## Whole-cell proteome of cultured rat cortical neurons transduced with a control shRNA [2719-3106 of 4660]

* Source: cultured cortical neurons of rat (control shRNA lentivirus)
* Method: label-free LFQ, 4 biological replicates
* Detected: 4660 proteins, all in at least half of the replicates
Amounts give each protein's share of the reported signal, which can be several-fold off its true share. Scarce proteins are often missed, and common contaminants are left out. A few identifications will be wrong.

Gene name	Accession	Amount (ppm)
Elmod2	M0RC60	25
Snrnp40	D4A944	25
Ptprf	Q64604	25
Brsk2	D3ZML2	25
Reep1	D4A193	25
Sf3b6	M0R835	25
Mpi	Q68FX1	25
Omg	F7EYB9	25
Smndc1	Q4QQU6	25
Rnf20	D3ZYQ9	25
Sort1	O54861	25
Iglon5	F1LVR0	25
Eif2b4	Q63186	25
Rabggtb	Q08603	25
S100a16	B0BMX3	25
Sema4d	D3ZYR4	25
Naa10	D3ZUQ2	25
Ncbp2	B1WC40	25
Oxa1l	D3ZRH1	25
Tmem30a	Q6AY41	25
Gja1	P08050	25
Cdh11	F1MAH6	25
Uprt	D4ABC7	25
Dock9	F1LSM8	25
Prex1	D3ZS72	25
Pum2	A0A0G2K8F9	25
Pfkfb2	Q9JJH5	25
Eipr1	Q5PPK9	25
Ilkap	Q9Z1Z6	25
Maged1	Q9ES73	25
Ppp6c	Q64620	25
Sbf2	B5DEJ9	25
Clstn3	Q8R553	24
Wbp11	Q5PQQ2	24
Ccdc124	D3ZUL1	24
Sbds	Q5RK30	24
Zpr1	D3ZWN1	24
Clcn3	P51792	24
Tmem11	B0BN86	24
Dgki	F1MAB7	24
Snrpg	B5DEP7	24
Amt	M0R9I6	24
Gng7	P43425	24
Brcc3	B2RYM5	24
Pcyox1l	B5DEI0	24
Trappc12	D3ZE49	24
Pbrm1	D3ZT52	24
Bles03	Q566Q8	24
Arhgap21	F1LXQ7	24
Ccdc136	D4AAR7	24
Emc7	D3ZQL1	24
Armcx3	Q5XID7	24
Dhx36	D4A2Z8	24
Pam16	D3ZZV1	24
Ttl	Q9QXJ0	24
Txndc15	Q5BJT4	24
Grm7	P35400	24
Poldip3	A0A0G2JXM5	24
Tmem106b	Q6AYA5	24
Ilk	Q99J82	24
H1-4	P15865	24
Arg2	O08701	24
Golga5	Q3ZU82	24
Mien1	D3ZSU7	24
Gpx4	P36970	24
Fkbp8	Q3B7U9	24
Iscu	B2RZ79	24
Hepacam	D3ZEI4	24
Rabl6	D3ZKQ4	23
Ptprn2	Q63475	23
Ttc3	D3ZSP7	23
Ampd3	O09178	23
Clvs2	A6JUQ6	23
Smarcd1	D3ZBS9	23
Carmil3	Q5XHY1	23
Gopc	B4F775	23
Hikeshi	Q5M808	23
Pls3	Q63598	23
Itpr2	P29995	23
Mipep	Q01992	23
Atp5f1e	P29418	23
Katnal1	Q5XIK7	23
Prpf31	D3ZI68	23
Asph	A0A096MKE0	23
F7ESD4	F7ESD4	23
Clns1a	Q04753	23
Nfix	F2Z3R4	23
Zbtb20	D4A1U1	23
Thnsl1	E9PTK4	23
Tnc	A0A0G2K1L0	23
Sec23b	D3ZCT7	23
Hid1	D4A0C3	23
Trappc9	E9PU02	23
Zc3h14	Q7TMD5	23
Zbtb18	Q9JKY3	23
Tspan6	B0BN20	23
Pcdh8	D3ZE55	23
Cbs	P32232	23
Wdr26	F1LTR1	23
Nr2f2	O09018	23
Cdk5rap3	Q9JLH7	23
S100a1	P35467	23
Nrp2	O35276	23
Slc1a1	P51907	23
Nrbp2	D3ZA69	23
Slc25a10	O89035	23
Hspa14	Q6AYB4	23
Ap3s1	G3V9Y9	23
Mrpl58	D3ZDP2	23
Cmpk2	D3ZC63	23
Rab9a	Q99P75	23
Fat1	G3V9W9	23
Scfd2	Q5U2R9	23
Fbxo6	Q923V4	23
Nup50	O08587	23
Srpra	Q3KRC3	23
Mrpl11	Q5XIE3	23
Zyx	D4A7U1	23
Rpe	Q3MIF0	23
Cpsf7	Q5XI29	22
Stxbp6	D3ZCI5	22
Pten	O54857	22
Crtc1	Q157S1	22
Fip1l1	Q5U317	22
Dhtkd1	Q4KLP0	22
Elp2	Q496Z0	22
Chtop	M0RDD7	22
Atad2b	A0A0G2JX30	22
Rprd1a	D4AAU4	22
Rnf2	Q4KLY4	22
LOC102554591	A0A096MJG7	22
Stau1	Q9ET50	22
Mesd	Q5U2R7	22
Shank2	Q9QX74	22
Cars2	B2GV57	22
Ap2s1	P62744	22
Trip11	D4ABD7	22
Grk6	P97711	22
Ptgr2	Q5BK81	22
Gar1	Q6AYA1	22
Stk39	O88506	22
Dnajb2	B2RYA8	22
Hspa2	P14659	22
Zc3h15	Q6U6G5	22
Hmgn5	B4F777	22
Sqle	P52020	22
Micos10	B2RYW8	22
Kazn	Q5FWS6	22
Fry	A0A096MKB4	22
Sfrp1	F1LLX7	22
Stat1	F1M9D6	22
Tmcc1	D3ZH14	22
Csnk1g3/Csnk1g2	Q62763	22
Mrps7	Q5I0K8	22
Abhd16a	Q6MG55	22
Trmt112	B2RYS9	22
Fkbp5	Q5U2T9	22
Rprd1b	B5DEK0	22
Snx17	Q6AYS6	22
Pacs2	D3ZJG4	22
Asap1	Q1AAU6	22
Ddi2	Q4V8J5	22
Tbc1d23	D4AAH9	22
Tbcc	B2GUZ7	22
Gabbr2	O88871	22
Smarca1	D3ZIE5	22
Prkar1b	P81377	22
Ptp4a2/Ptp4a1	Q6P9X4	22
Slc17a7	Q62634	22
Tab1	D4A6C6	22
Mia2	A0A0G2JXM0	22
Tfip11	Q5U2Y6	22
Fam114a2	D3ZC89	22
Dyrk1a	Q63470	22
Acyp1	D4A6X4	22
Yes1	F1LM93	21
Dmwd	F1M3D2	21
Irf2bp1	D4AAZ8	21
Hectd3	F1LVZ9	21
Gipc1	Q9Z254	21
Ankrd28	F1M400	21
Golga4	Q5U4E6	21
Naa25	Q6QI44	21
Akt1s1	D3ZH75	21
Mrps6	F1M6D0	21
Herc4	Q5PQN1	21
Zranb2	O35986	21
Thoc5	Q68FX7	21
Mtmr2	D3ZA31	21
Klc4	Q5PQM2	21
Mrpl16	Q5M818	21
Get1	Q6P6S5	21
Olfm1	Q62609	21
Ptrhd1	D3ZBG6	21
Nufip2	D3ZC82	21
Cst3	P14841	21
Lsm14b	A0A0G2JZY0	21
Csnk1a1	P97633	21
Srrm1	B2RYB3	21
Nt5dc2	Q6Q0N3	21
Ikbip	Q5EAJ6	21
Ccny	F1MA89	21
Amz2	Q400C7	21
Zc3h7b	A0A0G2K214	21
Ppp6r1	D3ZG37	21
Nhp2	B1WC56	21
Faf1	Q924K2	21
Podxl2	B1WC18	21
Rnf40	Q8CJB9	21
Eps15	E9PSY8	21
Tagln2	Q5XFX0	21
Mrpl50	D3ZYL4	21
Hs2st1	G3V7N0	21
Cyb5r1	Q5EB81	21
Prrc2b	D3ZZ51	21
Pomgnt2	Q5NDF0	21
Cfdp1	Q75UQ2	21
Cpsf2	D3Z9E6	21
Osbpl11	B5DF74	21
Ago1	D4AC38	21
Phf6	M0R464	21
Nosip	D3ZH12	21
Comtd1	D3ZM21	21
Hebp1	B4F7C7	21
Agap1	G3V9U1	21
Vipas39	Q5PQN6	21
Lgi1	Q8K4Y5	21
Lemd3	F1LWZ8	21
Pgm2	F7FLB2	21
Pja2	Q63364	21
Chkb	O54783	21
L2hgdh	D3ZVS2	21
Mtrex	D4AE49	21
Mrps30	D4A833	21
Rad50	Q9JIL8	21
Trappc10	F1MAQ4	20
Xpot	D3ZZ62	20
Prpf38a	D3ZGL5	20
Hecw2	D4ADD3	20
Tprg1l	A8WCF8	20
Pacc1	Q66H28	20
Slc44a1	Q8VII6	20
Dock4	M0R6K4	20
Mrps5	D3ZYT2	20
Tra2a	B1WC25	20
Arpc1b	O88656	20
B3gat3	B2GV35	20
Ascl3	F1LQ83	20
Fcho2	D3ZYR1	20
Cbx1	D4A3T3	20
Kpna2	Q6P6T9	20
Pitpnm2	A0A0G2JW50	20
Ppp1r14b	Q8K3F3	20
Pick1	Q9EP80	20
Pip4k2c	O88370	20
Dennd10	F1LNS2	20
Synm	A0A096MK54	20
Rps6kb1	P67999	20
Vmp1	Q91ZQ0	20
Mrpl46	Q5RK00	20
Erlin1	B1WBY7	20
Arhgap39	F1LR18	20
Nudt2	Q6PEC0	20
Lypla1	P70470	20
Ankrd17	A0A0G2JVW3	20
Skic8	Q4V7A0	20
Supv3l1	Q5EBA1	20
Kdm1a	A0A0G2K736	20
Gyg1	O08730	20
Kiaa1549	D3Z9D0	20
Slc6a9	P28572	20
Pdk1	Q63065	20
Dhodh	Q63707	20
Wdr5	Q498M4	20
Tnks1bp1	D3ZF26	20
Mdga2	P60756	20
Epb41	D3ZIP3	20
Arl1	P61212	20
Prkci	F1M7Y5	20
Nudcd2	Q5M823	20
Ppp4r1	Q8VI02	19
Mrps23	D3ZIN7	19
Rragc	Q0D2L6	19
Lrrc7	P70587	19
Nebl	A0A0G2JWS2	19
H1f10	D3ZIX4	19
Cops7a	G3V8Z9	19
Synj2bp	Q9WVJ4	19
Mras	P97538	19
Ncan	P55067	19
Grhpr	B0BN46	19
Atg2b	F1MAF8	19
Rnf123	D3ZXK7	19
Wasl	O08816	19
Lmbrd2	D3ZUP8	19
Lamp2	P17046	19
Vps39	E9PT04	19
Ppp1r8	B1WC70	19
Pitpnb	P53812	19
Akap1	O88884	19
Babam1	Q5XIJ6	19
Dusp3	A0A0G2K3I9	19
Txlna	B2GV14	19
Sumo1	Q5I0H3	19
Ppp1r11	Q6MFY6	19
Prmt8	F1LWG2	19
Pde6d	D3ZRD3	19
Mrpl1	A0A0G2JWU3	19
Mrpl10	P0C2C4	19
Smarca2	E9PTG1	19
Atxn7l3b	D3ZFQ1	19
Sympk	F1LSH0	19
Specc1l	Q2KN99	19
Ugt1a6	P08430	19
Thtpa	Q8CGV7	19
Svop	Q9Z2I7	19
Ptpn12	G3V7Q4	19
Cog3	Q5XHZ8	19
Scamp2	Q5U2U4	19
Mrpl47	Q3B8R7	19
Anks1a	D4AC12	19
Usp30	D3ZPG5	19
Magi2	O88382	19
Ssu72	Q4KLK9	19
Clvs1	A6JFQ6	19
Exoc6	O54923	19
Dnmt1	Q9Z330	19
Dtna	D4A772	18
Mvk	P17256	18
Apool	Q5U1W6	18
Itpk1	D3ZQM7	18
Fnbp1	Q8R511	18
Bmpr2	F1LQC5	18
Ube2r2	B2RZ96	18
Cdc42ep4	B1WC33	18
Ik	Q66HG8	18
Cetn2	G3V9W0	18
Dnajc2	Q7TQ20	18
Pofut2	D3ZUN5	18
Xpnpep3	B5DEQ3	18
Mt-nd2	P11662	18
Smad4	O70437	18
Bltp3b	M0R8V0	18
Pcdh9	F1LS01	18
Xab2	Q99PK0	18
Ubqln4	D4A3P1	18
Rbm10	P70501	18
Fam162a	Q4QQV3	18
Aga	P30919	18
Akap8	Q63014	18
Herc1	A0A0G2JTT6	18
Mtarc2	O88994	18
Rundc3a	F1LRZ9	18
Slc27a3	D3ZJA9	18
Satb2	D3ZJ19	18
Ybx3	Q62764	18
Fbxo30	Q5XI67	18
Mrpl39	M0R6J0	18
Arhgef11	Q9ES67	18
Cers1	Q1HL14	18
Ptpn9	Q641Z2	18
Mob1a	Q3T1J9	18
Gmppa	Q5XIC1	18
Mtss1	A0A0G2K2D5	18
Vangl2	P84889	18
Srp14	B2RYW7	18
Pde1a	A0A0G2JZX9	18
Snapin	P60192	18
Mapk9	P49186	18
Brd4	A0A0G2JYV0	18
Nubp2	Q68FS1	18
Cacna2d3	Q8CFG5	18
Bphl	Q3B8N9	18
Mvb12b	D4A732	18
Actl6a	Q4KM87	18
Ppm1f	Q9WVR7	18
Nectin1	F1LNP8	18
Fv1	F1LMA5	18
Stk4	D4A648	18
Slc4a7	Q9R1N3	18
Ralgapb	P86410	18
Necab2	F1LQY6	18
C2cd5	D4A5B3	18
Arfip1	Q9JHU5	18
Itpr1	P29994	18
Pelo	Q5XIP1	18
Zw10	Q4V8C2	18
Tprkb	Q5PQR8	18